Title: yfkJ (Low molecular weight protein-tyrosine-phosphatase YfkJ) in Bacillus subtilis [O35016]

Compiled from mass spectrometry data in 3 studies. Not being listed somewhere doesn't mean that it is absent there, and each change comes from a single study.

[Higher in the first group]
  3% ethanol (60 min) vs untreated, in stressosome deletion strain [Bacillus subtilis PY79 cells with clean deletion of rsbRA-rsbS and all other stressosome components]: 3.2-fold (n=3)
  3% ethanol (60 min) vs untreated, in rsbRA/rsbS stop-codon strain [Bacillus subtilis PY79 cells with stop codons in rsbRA and rsbS and deletion of other stressosome components]: 3-fold (n=3)
  15 min at 54 °C vs before heat shock, wild type [Bacillus subtilis cultures grown in LB medium at 37 °C]: 3.1-fold (n=3)
  30 min at 54 °C vs before heat shock, ymcA deletion [Bacillus subtilis cultures grown in LB medium at 37 °C]: 9-fold (n=3)
  60 min at 54 °C vs before heat shock, ymcA deletion [Bacillus subtilis cultures grown in LB medium at 37 °C]: 6.2-fold (n=3)

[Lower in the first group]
  32 h vs 8 h of biofilm growth [pellicle biofilm of Bacillus subtilis NCIB 3610]: 1.6-fold (n=3)